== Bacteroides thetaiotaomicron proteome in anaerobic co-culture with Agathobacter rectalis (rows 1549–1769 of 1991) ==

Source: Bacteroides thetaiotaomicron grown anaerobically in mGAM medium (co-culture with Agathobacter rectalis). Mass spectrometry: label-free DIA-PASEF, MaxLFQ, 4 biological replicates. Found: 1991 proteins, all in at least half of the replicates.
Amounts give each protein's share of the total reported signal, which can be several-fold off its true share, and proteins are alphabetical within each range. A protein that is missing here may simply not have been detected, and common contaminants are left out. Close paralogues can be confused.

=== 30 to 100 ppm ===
symbol	protein name
BT_0121	Transcriptional regulator, ArsR family
BT_0154	Periplasmic protease
BT_0159	Rubrerythrin family protein
BT_0296	Xanthan lyase XalB
BT_0324	DUF4252 domain-containing protein
BT_0328	Porin
BT_0353	L-ribulose-5-phosphate 4-epimerase
BT_0380	Nucleotide sugar epimerase
BT_0382	Capsular polysaccharide biosynthesis protein Cps4K
BT_0383	UDP-N-acetylglucosamine 2-epimerase
BT_0404	Primase C-terminal 1 domain-containing protein
BT_0426	4Fe-4S ferredoxin, iron-sulfur binding-like protein
BT_0445	Endoglucanase E (EGE)
BT_0455	exo-alpha-sialidase
BT_0458	Beta-mannosidase B
BT_0500	Uncharacterized transporter BT_0500
BT_0502	TonB-dependent outer membrane receptor
BT_0517	Flavodoxin
BT_0519	Protein with hemerythrin HHE cation binding region
BT_0584	Outer membrane protein
BT_0586	Uncharacterized protein
BT_0598	Nucleoside-diphosphate sugar epimerases/dehydrase
BT_0631	C_GCAxxG_C_C family protein
BT_0656	RHS repeat protein
BT_0660	Prokaryotic ATPase
BT_0695	ABC transporter, permease protein
BT_0721	DNA repair and recombination protein, putative helicase
BT_0727	Clostripain-related protein
BT_0729	Transcriptional regulator
BT_0743	Penicillin-binding protein 1A (PBP-1a)
BT_0746	Zinc protease
BT_0765	Protease
BT_0776	DUF362 domain-containing protein
BT_0780	Acetyltransferase
BT_0813	TonB
BT_0824	Transcriptional regulator (LacI family)
BT_0832	Phosphoserine phosphatase
BT_0848	Uncharacterized protein
BT_0889	DNA polymerase III-like, delta subunit
BT_0908	Conserved membrane exported protein
BT_0938	Uncharacterized protein
BT_0946	Uncharacterized protein
BT_0954	Outer membrane protein
BT_0981	histidine kinase
BT_0990	Two-component system response regulator
BT_0998	histidine kinase
BT_0999	Acetyltransferase
BT_1053	RNA polymerase ECF-type sigma factor
BT_1079	Acetyltransferase
BT_1150	DNA polymerase III-like, beta chain
BT_1197	RNA polymerase ECF-type sigma factor
BT_1227	Uncharacterized protein
BT_1316	NADH dehydrogenase/NAD(P)H nitroreductase
BT_1326	TPR domain-containing protein
BT_1345	Glycosyltransferase
BT_1389	Cyclic nucleotide-binding domain-containing protein
BT_1411	Methylated-DNA--protein-cysteine methyltransferase
BT_1437	Glycerate kinase family protein
BT_1485	DUF5106 domain-containing protein
BT_1496	Hemolysin-related protein, containing CBS domain
BT_1538	Peptidoglycan hydrolase
BT_1553	SusD homolog
BT_1572	RNA polymerase ECF-type sigma factor
BT_1592	Ferrous iron transport protein B
BT_1594	Ferredoxin
BT_1625	alpha-L-fucosidase
BT_1626	Beta-galactosidase
BT_1633	Mannose-1-phosphate guanyltransferase
BT_1699	AAA family ATPase
BT_1734	histidine kinase
BT_1745	ATP-grasp domain-containing protein
BT_1770	Transmembrane protein
BT_1819	Winged helix-turn-helix domain-containing protein
BT_1831	L,D-TPase catalytic domain-containing protein
BT_1837	GTP-binding protein, putative GTPase
BT_1842	alpha-L-fucosidase
BT_1872	Periplasmic beta-glucosidase
BT_1881	Purine nucleoside phosphorylase
BT_1904	Transcriptional regulator, AraC-type
BT_1922	N-acetylmuramoyl-L-alanine amidase
BT_1934	Cyclin-like protein
BT_1939	Outer membrane receptor
BT_2023	histidine kinase
BT_2046	Cardiolipin synthase
BT_2111	Alpha-1,2-mannosidase
BT_2139	DUF1016 domain-containing protein
BT_2141	N-acetylmuramoyl-L-alanine amidase
BT_2168	Heme chaperone HemW
BT_2180	Haloacid dehalogenase-like family hydrolase
BT_2210	DUF86 domain-containing protein
BT_2230	DNA polymerase III subunit alpha
BT_2233	DUF4834 family protein
BT_2238	Biotin--(Acetyl-CoA carboxylase) synthetase
BT_2252	Multidrug efflux membrane fusion protein
BT_2253	Outer membrane protein TolC
BT_2328	DUF3800 domain-containing protein
BT_2374	DUF3857 domain-containing protein
BT_2380	Oxidoreductase
BT_2387	O-acetylhomoserine (Thiol)-lyase
BT_2404	asparaginase
BT_2405	AAA domain-containing protein
BT_2417	Permease
BT_2463	RNA polymerase ECF-type sigma factor
BT_2496	ABC transporter, ATP-binding protein
BT_2540	histidine kinase
BT_2606	DUF1016 domain-containing protein
BT_2625	SusD homolog
BT_2627	Cell surface protein, have conserved domain
BT_2631	Glycoside hydrolase family 73
BT_2632	Glycoside hydrolase family 125 protein
BT_2664	Phosphate ABC transporter, phosphate-binding component
BT_2676a	Uncharacterized protein
BT_2686	Cation efflux transporter
BT_2751	Neuramindase-like protein
BT_2796	YfhO family protein
BT_2833	Endonuclease/exonuclease/phosphatase-like protein
BT_2838	Lipoprotein releasing system transmembrane permease
BT_2851	Alpha-galactosidase
BT_2961	Lipase
BT_2981	Uncharacterized protein
BT_3000	Bacteriophage T5 Orf172 DNA-binding domain-containing protein
BT_3032	N-acetyltransferase
BT_3040	DNA-binding protein
BT_3066	Lipoprotein
BT_3069	Disulphide-isomerase
BT_3070	Smf protein DNA processing chain A
BT_3209	SAM dependent methyltransferase-like protein
BT_3224	Cytokinin riboside 5'-monophosphate phosphoribohydrolase
BT_3229	TatD-related DNase
BT_3240	SusC homolog
BT_3286	Phospholipase/Carboxylesterase
BT_3288	Integral membrane protein
BT_3294	Alpha-glucosidase
BT_3309	Transcriptional regulator
BT_3327	ATP-dependent DNA helicase recG
BT_3331	SusD homolog
BT_3362	Heptosyltransferase
BT_3371	Glycoside transferase family 2
BT_3381	DUF5722 domain-containing protein
BT_3383	Homeodomain-like protein
BT_3396	RNA polymerase ECF-type sigma factor
BT_3400	Transmembrane protein
BT_3414	Mg2+/Co2+ transporter
BT_3462	TPR domain protein
BT_3469	Probable secreted glycosyl hydrolase
BT_3472	Hydrogenase
BT_3520	SusD homolog
BT_3524	Alpha-1,6-mannanase
BT_3527	Alpha-1,2-mannosidase
BT_3528	Glycoside hydrolase family 125 protein
BT_3586	Dehydrogenase
BT_3602	DUF5018 domain-containing protein
BT_3621	Amidase enhancer
BT_3639	ThiF family protein, putative dinucleotide-utilizing enzyme involved in molybdopterin and thiamine biosynthesis
BT_3712	Pseudouridine synthase
BT_3787	IPT/TIG domain-containing protein
BT_3847	Peptidyl-prolyl cis-trans isomerase
BT_3870	Nodulation protein L
BT_3879	Translation initiation factor SUI1
BT_3903	Transporter, putative
BT_3920	Tansport related protein
BT_3949	DUF4827 domain-containing protein
BT_3956	alpha-L-fucosidase
BT_3977	TonB-dependent receptor domain protein
BT_3999	Membrane-bound lytic murein transglycosylase D presursor
BT_4000	DUF5683 domain-containing protein
BT_4012	ABC oligo/dipeptide transport, ATP-binding protein
BT_4014	Type II restriction endonuclease
BT_4050	beta-galactosidase
BT_4053	Mechanosensing system component YbdG
BT_4059	NADH dehydrogenase I, chain M
BT_4060	NADH dehydrogenase I, chain L
BT_4105	Hexuronate transporter
BT_4108	Glycoside hydrolase family 15
BT_4198	Regulatory protein
BT_4199	Transcriptional regulator
BT_4208	Phosphohydrolase
BT_4214	Hydrolase of the alpha/beta superfamily
BT_4247	SusC homolog
BT_4250	RNA polymerase ECF-type sigma factor
BT_4252	Glycosyl hydrolase family 109 protein 2
BT_4337	beta-N-acetylhexosaminidase
BT_4377	Tetratricopeptide repeat protein
BT_4395	O-GlcNAcase BT_4395
BT_4474	KamA family protein
BT_4508	Uncharacterized protein
BT_4519	DUF1016 domain-containing protein
BT_4526	Metallophosphoesterase
BT_4532	Uncharacterized protein
BT_4539	Cell filamentation protein Fic
BT_4596	Uncharacterized protein
BT_4659	SusD homolog
BT_4663	histidine kinase
BT_4667	Beta-galactosidase
BT_4674	DUF4738 domain-containing protein
BT_4694	Cation efflux system protein
BT_4696	GNAT family N-acetyltransferase
BT_4716	Redox-sensitive transcriptional activator
BT_4720	RNA polymerase ECF-type sigma factor
BT_p548203	MarR family transcriptional regulator
BT_p548222	Uncharacterized protein
coaBC	Coenzyme A biosynthesis bifunctional protein CoaBC
dapL	LL-diaminopimelate aminotransferase
dnaA	Chromosomal replication initiator protein DnaA
glaB	Alpha-1,3-galactosidase B
ispE	4-diphosphocytidyl-2-C-methyl-D-erythritol kinase
lolD	Lipoprotein-releasing system ATP-binding protein LolD
lpxK	Tetraacyldisaccharide 4'-kinase
mfd	Transcription-repair-coupling factor
mutS2	Endonuclease MutS2
pncB	Nicotinate phosphoribosyltransferase
priA	Replication restart protein PriA
psd	Phosphatidylserine decarboxylase proenzyme
pstB	Phosphate import ATP-binding protein PstB
rlmH	Ribosomal RNA large subunit methyltransferase H
rnhB	Ribonuclease HII
rnz	Ribonuclease Z
rsmA	Ribosomal RNA small subunit methyltransferase A
truA	tRNA pseudouridine synthase A
uvrC	UvrABC system protein C
xerC	Tyrosine recombinase XerC